**PRPS2 Ribose-phosphate pyrophosphokinase 2 in Gallus gallus**

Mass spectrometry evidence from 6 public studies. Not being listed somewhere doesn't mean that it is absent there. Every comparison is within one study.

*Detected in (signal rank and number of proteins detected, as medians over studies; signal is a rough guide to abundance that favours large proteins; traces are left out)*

* liver — #100 of 3300 (2 studies, 95 to 110)
* DF-1 cells (Gallus gallus with Infectious bursal disease virus) — #320 of 2900 (1 study)
* midbrain — #570 of 5800 (1 study)
* bursa of Fabricius (Gallus gallus with Reticuloendotheliosis virus) — #1800 of 5600 (1 study)
* DT40 cells — #4200 of 6100 (1 study)